Title: yknZ (Uncharacterized ABC transporter permease YknZ), Bacillus subtilis [O31712]

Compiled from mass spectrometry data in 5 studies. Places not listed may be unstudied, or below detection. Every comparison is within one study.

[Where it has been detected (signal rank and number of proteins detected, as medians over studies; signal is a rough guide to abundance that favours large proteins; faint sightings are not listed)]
cultured cells; rank 1100 of 1700 (3 studies, 1100 to 1500)

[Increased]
Bacillus subtilis PY79 wild-type cells | 3% ethanol (60 min) vs untreated | quantified only in WT ethanol (n=3)
Bacillus subtilis PY79 cells with clean deletion of rsbRA-rsbS and all other stressosome components | 3% ethanol (60 min) vs untreated, in stressosome deletion strain | 2.5x (n=3)
Bacillus subtilis PY79 cells with stop codons in rsbRA and rsbS and deletion of other stressosome components | 3% ethanol (60 min) vs untreated, in rsbRA/rsbS stop-codon strain | 2.1x (n=3)
pellicle biofilm of Bacillus subtilis NCIB 3610 | 20 h vs 8 h of biofilm growth | 2.5x (n=3)
pellicle biofilm of Bacillus subtilis NCIB 3610 | 32 h vs 8 h of biofilm growth | 3.6x (n=3)